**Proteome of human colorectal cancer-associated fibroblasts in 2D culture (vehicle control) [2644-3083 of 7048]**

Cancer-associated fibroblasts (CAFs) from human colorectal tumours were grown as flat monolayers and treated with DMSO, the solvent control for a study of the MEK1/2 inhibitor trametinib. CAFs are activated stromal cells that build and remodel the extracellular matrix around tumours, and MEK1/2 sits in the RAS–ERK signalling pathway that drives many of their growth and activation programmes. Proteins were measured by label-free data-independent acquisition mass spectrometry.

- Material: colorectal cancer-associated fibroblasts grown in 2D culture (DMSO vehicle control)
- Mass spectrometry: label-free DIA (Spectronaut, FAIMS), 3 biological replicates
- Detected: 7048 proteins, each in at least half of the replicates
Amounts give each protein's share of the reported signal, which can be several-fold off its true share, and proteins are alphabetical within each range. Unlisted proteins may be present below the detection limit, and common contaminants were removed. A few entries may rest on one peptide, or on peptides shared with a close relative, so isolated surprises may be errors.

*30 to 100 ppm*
symbol,protein
AAAS,Aladin
ABR,Active breakpoint cluster region-related protein
ACACA,Acetyl-CoA carboxylase 1
ACAP2,"Arf-GAP with coiled-coil, ANK repeat and PH domain-containing protein 2"
ACOT8,Acyl-coenzyme A thioesterase 8
ACP1,Low molecular weight phosphotyrosine protein phosphatase
ACTR10,Actin-related protein 10
ADARB1,Double-stranded RNA-specific editase 1
ADCY9,Adenylate cyclase type 9
AGO1,Protein argonaute-1
AGRN,Agrin
AK5,Adenylate kinase isoenzyme 5
AKAP8,A-kinase anchor protein 8
AKAP8L,A-kinase anchor protein 8-like
AKR1C3,Aldo-keto reductase family 1 member C3
ALDH1L1,Cytosolic 10-formyltetrahydrofolate dehydrogenase
ALDH3A2,Aldehyde dehydrogenase family 3 member A2
ALDH4A1,"Delta-1-pyrroline-5-carboxylate dehydrogenase, mitochondrial"
ALG2,"Alpha-1,3/1,6-mannosyltransferase ALG2"
ALG5,Dolichyl-phosphate beta-glucosyltransferase
ALMS1,Centrosome-associated protein ALMS1
AMPD3,AMP deaminase 3
ANGPTL2,Angiopoietin-related protein 2
ANKRD12,Ankyrin repeat domain-containing protein 12
ANKRD17,Ankyrin repeat domain-containing protein 17
ANO1,Anoctamin-1
APOBEC3C,DNA dC->dU-editing enzyme APOBEC-3C
APOBEC3F,DNA dC->dU-editing enzyme APOBEC-3F
APOO,MICOS complex subunit MIC26
ARHGAP35,Rho GTPase-activating protein 35
ARHGEF12,Rho guanine nucleotide exchange factor 12
ARHGEF6,Rho guanine nucleotide exchange factor 6
ARID5B,AT-rich interactive domain-containing protein 5B
ARMC1,Armadillo repeat-containing protein 1
ARMC8,Armadillo repeat-containing protein 8
ATP11C,Phospholipid-transporting ATPase IG
ATP1B1,Sodium/potassium-transporting ATPase subunit beta-1
ATXN2L,Ataxin-2-like protein
BABAM2,BRISC and BRCA1-A complex member 2
BAZ1B,Tyrosine-protein kinase BAZ1B
BBS9,Protein PTHB1
BCKDHB,"2-oxoisovalerate dehydrogenase subunit beta, mitochondrial"
BCL2L1,Bcl-2-like protein 1
BCLAF1,Bcl-2-associated transcription factor 1
BIRC6,Dual E2 ubiquitin-conjugating enzyme/E3 ubiquitin-protein ligase BIRC6
BLOC1S4,Biogenesis of lysosome-related organelles complex 1 subunit 4
BMS1,Ribosome biogenesis protein BMS1 homolog
BNIP1,Vesicle transport protein SEC20
BNIP2,BCL2/adenovirus E1B 19 kDa protein-interacting protein 2
BRCC3,Lys-63-specific deubiquitinase BRCC36
BRWD1,Bromodomain and WD repeat-containing protein 1
C2CD5,C2 domain-containing protein 5
C8orf82,UPF0598 protein C8orf82
CACUL1,CDK2-associated and cullin domain-containing protein 1
CALHM5,Calcium homeostasis modulator protein 5
CAPN5,Calpain-5
CARD16,Caspase recruitment domain-containing protein 16
CARS2,"Probable cysteine--tRNA ligase, mitochondrial"
CASP3,Caspase-3
CASTOR2,Cytosolic arginine sensor for mTORC1 subunit 2
CBL,E3 ubiquitin-protein ligase CBL
CBX5,Chromobox protein homolog 5
CCDC124,Coiled-coil domain-containing protein 124
CCDC93,Coiled-coil domain-containing protein 93
CCNY,Cyclin-Y
CDC16,Cell division cycle protein 16 homolog
CDC42EP3,Cdc42 effector protein 3
CDK2,Cyclin-dependent kinase 2
CDK5,Cyclin-dependent kinase 5
CDK9,Cyclin-dependent kinase 9
CENPC,Centromere protein C
CGGBP1,CGG triplet repeat-binding protein 1
CHAMP1,Chromosome alignment-maintaining phosphoprotein 1
CHTOP,Chromatin target of PRMT1 protein
CLASP1,CLIP-associating protein 1
CLCC1,Chloride channel CLIC-like protein 1
CLUH,Clustered mitochondria protein homolog
CNOT10,CCR4-NOT transcription complex subunit 10
CNOT9,CCR4-NOT transcription complex subunit 9
COASY,Bifunctional coenzyme A synthase
COMMD10,COMM domain-containing protein 10
COMTD1,Catechol O-methyltransferase domain-containing protein 1
COPZ2,Coatomer subunit zeta-2
COX7A2L,"Cytochrome c oxidase subunit 7A2-like, mitochondrial"
CPD,Carboxypeptidase D
CPSF2,Cleavage and polyadenylation specificity factor subunit 2
CRNKL1,Crooked neck-like protein 1
CRYBG3,Very large A-kinase anchor protein
CRYZL1,Quinone oxidoreductase-like protein 1
CTR9,RNA polymerase-associated protein CTR9 homolog
CYP4V2,Cytochrome P450 4V2
CYRIA,CYFIP-related Rac1 interactor A
CYTH1,Cytohesin-1
DAP3,Small ribosomal subunit protein mS29
DCAF1,DDB1- and CUL4-associated factor 1
DCAKD,Dephospho-CoA kinase domain-containing protein
DDX56,Probable ATP-dependent RNA helicase DDX56
DEGS1,Sphingolipid delta(4)-desaturase DES1
DENND10,DENN domain-containing protein 10
DFFA,DNA fragmentation factor subunit alpha
DGKA,Diacylglycerol kinase alpha
DHX29,ATP-dependent RNA helicase DHX29
DHX57,Putative ATP-dependent RNA helicase DHX57
DIP2A,Disco-interacting protein 2 homolog A
DLG5,Disks large homolog 5
DNAJC7,DnaJ homolog subfamily C member 7
DNMBP,Dynamin-binding protein
DPP9,Dipeptidyl peptidase 9
EFEMP1,EGF-containing fibulin-like extracellular matrix protein 1
ELMOD2,ELMO domain-containing protein 2
ELOVL5,Very long chain fatty acid elongase 5
ELP1,Elongator complex protein 1
EMILIN1,EMILIN-1
ENDOD1,Endonuclease domain-containing 1 protein
ERBB2,Receptor tyrosine-protein kinase erbB-2
ERLEC1,Endoplasmic reticulum lectin 1
ETFDH,"Electron transfer flavoprotein-ubiquinone oxidoreductase, mitochondrial"
ETNK1,Ethanolamine kinase 1
EXOC6,Exocyst complex component 6
EXOSC2,Exosome complex component RRP4
EXOSC5,Exosome complex component RRP46
EXOSC9,Exosome complex component RRP45
FABP3,"Fatty acid-binding protein, heart"
FAM91A1,Protein FAM91A1
FAP,Prolyl endopeptidase FAP
FAS,Tumor necrosis factor receptor superfamily member 6
FBLN1,Fibulin-1
FHOD1,FH1/FH2 domain-containing protein 1
FHOD3,FH1/FH2 domain-containing protein 3
FIBP,Acidic fibroblast growth factor intracellular-binding protein
FLYWCH2,FLYWCH family member 2
FN3KRP,Ketosamine-3-kinase
FNBP1L,Formin-binding protein 1-like
FOXF1,Forkhead box protein F1
FRYL,Protein furry homolog-like
FUNDC2,FUN14 domain-containing protein 2
GCA,Grancalcin
GLT8D2,Glycosyltransferase 8 domain-containing protein 2
GMDS,"GDP-mannose 4,6 dehydratase"
GNB4,Guanine nucleotide-binding protein subunit beta-4
GOLGA2,Golgin subfamily A member 2
GOLGA3,Golgin subfamily A member 3
GOPC,Golgi-associated PDZ and coiled-coil motif-containing protein
GPKOW,G-patch domain and KOW motifs-containing protein
GSTM4,Glutathione S-transferase Mu 4
GTF2B,Transcription initiation factor IIB
HACE1,E3 ubiquitin-protein ligase HACE1
HCCS,Holocytochrome c-type synthase
HECTD3,E3 ubiquitin-protein ligase HECTD3
HELZ2,3'-5' exoribonuclease HELZ2
HOOK3,Protein Hook homolog 3
HPF1,Histone PARylation factor 1
HTRA2,"Serine protease HTRA2, mitochondrial"
IDI1,Isopentenyl-diphosphate Delta-isomerase 1
IFITM2,Interferon-induced transmembrane protein 2
IGF1R,Insulin-like growth factor 1 receptor
IMPDH1,Inosine-5'-monophosphate dehydrogenase 1
INPPL1,"Phosphatidylinositol 3,4,5-trisphosphate 5-phosphatase 2"
INTS6,Integrator complex subunit 6
IPO8,Importin-8
IRAG1,"Inositol 1,4,5-triphosphate receptor associated 1"
IRF9,Interferon regulatory factor 9
JMJD6,Bifunctional arginine demethylase and lysyl-hydroxylase JMJD6
KHDRBS3,"KH domain-containing, RNA-binding, signal transduction-associated protein 3"
KIF1B,Kinesin-like protein KIF1B
KNTC1,Kinetochore-associated protein 1
LARS2,"Leucine--tRNA ligase, mitochondrial"
LAS1L,Ribosomal biogenesis protein LAS1L
LCLAT1,Lysocardiolipin acyltransferase 1
LIMS2,LIM and senescent cell antigen-like-containing domain protein 2
LLPH,Protein LLP homolog
LMCD1,LIM and cysteine-rich domains protein 1
LRRC57,Leucine-rich repeat-containing protein 57
LYN,Tyrosine-protein kinase Lyn
MAP3K5,Mitogen-activated protein kinase kinase kinase 5
MAP4K5,Mitogen-activated protein kinase kinase kinase kinase 5
MARK2,Serine/threonine-protein kinase MARK2
MARVELD1,MARVEL domain-containing protein 1
MAVS,Mitochondrial antiviral-signaling protein
MCCC1,"Methylcrotonoyl-CoA carboxylase subunit alpha, mitochondrial"
MDP1,Magnesium-dependent phosphatase 1
MEMO1,Protein MEMO1
MEST,Mesoderm-specific transcript homolog protein
METTL13,eEF1A lysine and N-terminal methyltransferase
METTL14,N(6)-adenosine-methyltransferase non-catalytic subunit METTL14
MFF,Mitochondrial fission factor
MFN2,Mitofusin-2
MLKL,Mixed lineage kinase domain-like protein
MMGT1,ER membrane protein complex subunit 5
MORF4L1,Mortality factor 4-like protein 1
MPC2,Mitochondrial pyruvate carrier 2
MPHOSPH10,U3 small nucleolar ribonucleoprotein protein MPP10
MRPL37,Large ribosomal subunit protein mL37
MRPL48,Large ribosomal subunit protein mL48
MRPS10,Small ribosomal subunit protein uS10m
MRPS24,Small ribosomal subunit protein uS3m
MRPS7,Small ribosomal subunit protein uS7m
MSRA,Mitochondrial peptide methionine sulfoxide reductase
MT-ND1,NADH-ubiquinone oxidoreductase chain 1
MTA1,Metastasis-associated protein MTA1
MTX1,Metaxin-1
MTX2,Metaxin-2
MYD88,Myeloid differentiation primary response protein MyD88
MYL6B,Myosin light chain 6B
MYO9A,Unconventional myosin-IXa
NBN,Nibrin
NCBP2,Nuclear cap-binding protein subunit 2
NDUFB6,NADH dehydrogenase [ubiquinone] 1 beta subcomplex subunit 6
NDUFB8,"NADH dehydrogenase [ubiquinone] 1 beta subcomplex subunit 8, mitochondrial"
NF2,Merlin
NFKB2,Nuclear factor NF-kappa-B p100 subunit
NMD3,60S ribosomal export protein NMD3
NOC4L,Nucleolar complex protein 4 homolog
NOL6,Nucleolar protein 6
NOP16,Nucleolar protein 16
NOSIP,Nitric oxide synthase-interacting protein
NPM3,Nucleoplasmin-3
NQO2,Ribosyldihydronicotinamide dehydrogenase [quinone]
NR3C1,Glucocorticoid receptor
NSA2,Ribosome biogenesis protein NSA2 homolog
NSUN2,RNA cytosine C(5)-methyltransferase NSUN2
NUBP2,Cytosolic Fe-S cluster assembly factor NUBP2
NUDCD3,NudC domain-containing protein 3
NUFIP2,FMR1-interacting protein NUFIP2
NUP188,Nucleoporin NUP188
NUP214,Nuclear pore complex protein Nup214
OGFOD1,Prolyl 3-hydroxylase OGFOD1
OS9,Protein OS-9
OSBPL9,Oxysterol-binding protein-related protein 9
OXA1L,Mitochondrial inner membrane protein OXA1L
PAPOLA,Poly(A) polymerase alpha
PARD3,Partitioning defective 3 homolog
PARP9,Protein mono-ADP-ribosyltransferase PARP9
PATL1,Protein PAT1 homolog 1
PBLD,Phenazine biosynthesis-like domain-containing protein
PDCD11,Protein RRP5 homolog
PDE12,"2',5'-phosphodiesterase 12"
PDXDC1,Pyridoxal-dependent decarboxylase domain-containing protein 1
PGM5,Phosphoglucomutase-like protein 5
PHAX,Phosphorylated adapter RNA export protein
PHIP,PH-interacting protein
PIP4K2B,Phosphatidylinositol 5-phosphate 4-kinase type-2 beta
PITHD1,PITH domain-containing protein 1
PLEKHA5,Pleckstrin homology domain-containing family A member 5
PLEKHF2,Pleckstrin homology domain-containing family F member 2
PLSCR3,Phospholipid scramblase 3
POGLUT1,Protein O-glucosyltransferase 1
POP1,Ribonucleases P/MRP protein subunit POP1
PPFIA2,Liprin-alpha-2
PPIP5K2,Inositol hexakisphosphate and diphosphoinositol-pentakisphosphate kinase 2
PPP2R5C,Serine/threonine-protein phosphatase 2A 56 kDa regulatory subunit gamma isoform
PPP4C,Serine/threonine-protein phosphatase 4 catalytic subunit
PPP4R3A,Serine/threonine-protein phosphatase 4 regulatory subunit 3A
PRPF4,U4/U6 small nuclear ribonucleoprotein Prp4
PRTFDC1,Phosphoribosyltransferase domain-containing protein 1
PSMB9,Proteasome subunit beta type-9
PSMD10,26S proteasome non-ATPase regulatory subunit 10
PSME4,Proteasome activator complex subunit 4
PTPRS,Receptor-type tyrosine-protein phosphatase S
PUM3,Pumilio homolog 3
PYROXD2,Pyridine nucleotide-disulfide oxidoreductase domain-containing protein 2
Q6ZSR9,Uncharacterized protein FLJ45252
QRICH1,Transcriptional regulator QRICH1
RAB3GAP1,Rab3 GTPase-activating protein catalytic subunit
RABL6,Rab-like protein 6
RALGPS2,Ras-specific guanine nucleotide-releasing factor RalGPS2
RAP2C,Ras-related protein Rap-2c
RBCK1,RanBP-type and C3HC4-type zinc finger-containing protein 1
RBFOX2,RNA binding protein fox-1 homolog 2
RCL1,RNA 3'-terminal phosphate cyclase-like protein
RFC4,Replication factor C subunit 4
RFC5,Replication factor C subunit 5
RILPL1,RILP-like protein 1
RMDN3,Regulator of microtubule dynamics protein 3
ROCK1,Rho-associated protein kinase 1
RPA3,Replication protein A 14 kDa subunit
RPL7L1,Ribosomal protein uL30-like
RPP25L,Ribonuclease P protein subunit p25-like protein
RPS26,Small ribosomal subunit protein eS26
RRM1,Ribonucleoside-diphosphate reductase large subunit
RWDD1,RWD domain-containing protein 1
RWDD4,RWD domain-containing protein 4
SAFB2,Scaffold attachment factor B2
SAR1B,Small COPII coat GTPase SAR1B
SART1,U4/U6.U5 tri-snRNP-associated protein 1
SCFD2,Sec1 family domain-containing protein 2
SCIN,Scinderin
SCYL2,SCY1-like protein 2
SEC23B,Protein transport protein Sec23B
SELENOH,Selenoprotein H
SEMA3A,Semaphorin-3A
SETD3,Actin-histidine N-methyltransferase
SF3A2,Splicing factor 3A subunit 2
SGPL1,Sphingosine-1-phosphate lyase 1
SKIC3,Superkiller complex protein 3
SLC16A1,Monocarboxylate transporter 1
SLC17A5,Sialin
SLC25A20,Mitochondrial carnitine/acylcarnitine carrier protein
SLC30A7,Zinc transporter 7
SMAD4,Mothers against decapentaplegic homolog 4
SMARCD3,SWI/SNF-related matrix-associated actin-dependent regulator of chromatin subfamily D member 3
SMARCE1,SWI/SNF-related matrix-associated actin-dependent regulator of chromatin subfamily E member 1
SMG8,Nonsense-mediated mRNA decay factor SMG8
SMNDC1,Survival of motor neuron-related-splicing factor 30
SNRPC,U1 small nuclear ribonucleoprotein C
SOD3,Extracellular superoxide dismutase [Cu-Zn]
SPARC,SPARC
SPPL2A,Signal peptide peptidase-like 2A
SRGAP2,SLIT-ROBO Rho GTPase-activating protein 2
SRR,Serine racemase
SRRM1,Serine/arginine repetitive matrix protein 1
STAMBP,STAM-binding protein
STAMBPL1,AMSH-like protease
STRN,Striatin
STS,Steryl-sulfatase
SUPT6H,Transcription elongation factor SPT6
SUPV3L1,"ATP-dependent RNA helicase SUPV3L1, mitochondrial"
TAF15,TATA-binding protein-associated factor 2N
TANC1,Protein TANC1
TBC1D2B,TBC1 domain family member 2B
TBRG4,FAST kinase domain-containing protein 4
TCAF1,TRPM8 channel-associated factor 1
TCOF1,Treacle protein
TFB1M,"Dimethyladenosine transferase 1, mitochondrial"
THOC1,THO complex subunit 1
THOC6,THO complex subunit 6
THUMPD1,THUMP domain-containing protein 1
TIA1,Cytotoxic granule associated RNA binding protein TIA1
TIMM50,Mitochondrial import inner membrane translocase subunit TIM50
TIMMDC1,"Complex I assembly factor TIMMDC1, mitochondrial"
TIMP1,Metalloproteinase inhibitor 1
TJP2,Tight junction protein 2
TLR3,Toll-like receptor 3
TMED2,Transmembrane emp24 domain-containing protein 2
TMEM106B,Transmembrane protein 106B
TMEM256,Transmembrane protein 256
TNFAIP2,Tumor necrosis factor alpha-induced protein 2
TOLLIP,Toll-interacting protein
TPRG1L,Tumor protein p63-regulated gene 1-like protein
TRAPPC6B,Trafficking protein particle complex subunit 6B
TRIM2,Tripartite motif-containing protein 2
TRIM26,Tripartite motif-containing protein 26
TRIM3,Tripartite motif-containing protein 3
TRIP12,E3 ubiquitin-protein ligase TRIP12
TRPA1,Transient receptor potential cation channel subfamily A member 1
TSC22D4,TSC22 domain family protein 4
TTC4,Tetratricopeptide repeat protein 4
TUBGCP2,Gamma-tubulin complex component 2
TUSC3,Dolichyl-diphosphooligosaccharide--protein glycosyltransferase subunit TUSC3
TXN2,"Thioredoxin, mitochondrial"
TXNDC9,Thioredoxin domain-containing protein 9
TXNRD3,Thioredoxin reductase 3
UBE3C,Ubiquitin-protein ligase E3C
UBE4A,Ubiquitin conjugation factor E4 A
UCHL5,Ubiquitin carboxyl-terminal hydrolase isozyme L5
UFM1,Ubiquitin-fold modifier 1
UHRF1,E3 ubiquitin-protein ligase UHRF1
UQCC1,Ubiquinol-cytochrome c reductase complex assembly factor 1
USP34,Ubiquitin carboxyl-terminal hydrolase 34
USP39,Ubiquitin carboxyl-terminal hydrolase 39
UTP14A,U3 small nucleolar RNA-associated protein 14 homolog A
UTP15,U3 small nucleolar RNA-associated protein 15 homolog
VAMP5,Vesicle-associated membrane protein 5
VPS16,Vacuolar protein sorting-associated protein 16 homolog
VPS26B,Vacuolar protein sorting-associated protein 26B
VPS28,Vacuolar protein sorting-associated protein 28 homolog
VPS36,Vacuolar protein-sorting-associated protein 36
WDR3,WD repeat-containing protein 3
WDR36,WD repeat-containing protein 36
WDR37,WD repeat-containing protein 37
WLS,Protein wntless homolog
XPC,DNA repair protein complementing XP-C cells
XPOT,Exportin-T
XRCC1,DNA repair protein XRCC1
YIF1A,Protein YIF1A
YIPF3,Protein YIPF3
YLPM1,YLP motif-containing protein 1
ZFYVE21,Zinc finger FYVE domain-containing protein 21
ZMYND8,MYND-type zinc finger-containing chromatin reader ZMYND8
ZNF598,E3 ubiquitin-protein ligase ZNF598

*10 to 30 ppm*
gene,description
ACYP1,Acylphosphatase-1
ARL6IP6,ADP-ribosylation factor-like protein 6-interacting protein 6
ARMT1,Damage-control phosphatase ARMT1
BIN1,Myc box-dependent-interacting protein 1
BTAF1,TATA-binding protein-associated factor 172
CCDC50,Coiled-coil domain-containing protein 50
CMTM3,CKLF-like MARVEL transmembrane domain-containing protein 3
COBLL1,Cordon-bleu protein-like 1
COL3A1,Collagen alpha-1(III) chain
CUL1,Cullin-1
CYB5B,Cytochrome b5 type B
CYFIP2,Cytoplasmic FMR1-interacting protein 2
DDX52,Probable ATP-dependent RNA helicase DDX52
ENY2,Transcription and mRNA export factor ENY2
EPB41L1,Band 4.1-like protein 1
F3,Tissue factor
FXR2,RNA-binding protein FXR2
ITGA6,Integrin alpha-6
KEAP1,Kelch-like ECH-associated protein 1
MAP2K3,Dual specificity mitogen-activated protein kinase kinase 3
MRPL11,Large ribosomal subunit protein uL11m
MRPL23,Large ribosomal subunit protein uL23m
MRPS18B,Small ribosomal subunit protein mS40
MTMR1,Phosphatidylinositol-3-phosphate phosphatase MTMR1
NARS2,Asparaginyl-tRNA synthetase
NF1,Neurofibromin
NFS1,Cysteine desulfurase
NT5C3A,Cytosolic 5'-nucleotidase 3A
NUBP1,Cytosolic Fe-S cluster assembly factor NUBP1
NUP43,Nucleoporin Nup43
P3H4,Endoplasmic reticulum protein SC65
PARP12,Protein mono-ADP-ribosyltransferase PARP12
PEX5,Peroxisomal targeting signal 1 receptor
PPM1G,Protein phosphatase 1G
PPP2R5E,Serine/threonine-protein phosphatase 2A 56 kDa regulatory subunit epsilon isoform
PPP6R2,Serine/threonine-protein phosphatase 6 regulatory subunit 2
PPWD1,Peptidylprolyl isomerase domain and WD repeat-containing protein 1
RFT1,Man(5)GlcNAc(2)-PP-dolichol translocation protein RFT1
RPS6KA3,Ribosomal protein S6 kinase alpha-3
SARM1,NAD(+) hydrolase SARM1
SDHD,"Succinate dehydrogenase [ubiquinone] cytochrome b small subunit, mitochondrial"
SERPINE1,Plasminogen activator inhibitor 1
SLC35A4,SLC35A4 upstream open reading frame protein
SPRYD4,SPRY domain-containing protein 4
SPTLC1,Serine palmitoyltransferase 1
STRN3,Striatin-3
SUGP2,SURP and G-patch domain-containing protein 2
SYMPK,Symplekin
SYNGR2,Synaptogyrin-2
TIMM13,Mitochondrial import inner membrane translocase subunit Tim13
TMEM132A,Transmembrane protein 132A
TMEM243,Transmembrane protein 243
TRIM32,E3 ubiquitin-protein ligase TRIM32
UAP1L1,UDP-N-acetylhexosamine pyrophosphorylase-like protein 1
UBE2O,(E3-independent) E2 ubiquitin-conjugating enzyme
USP24,Ubiquitin carboxyl-terminal hydrolase 24
VIPAS39,Spermatogenesis-defective protein 39 homolog
VKORC1L1,Vitamin K epoxide reductase complex subunit 1-like protein 1
VPS41,Vacuolar protein sorting-associated protein 41 homolog
WDR13,WD repeat-containing protein 13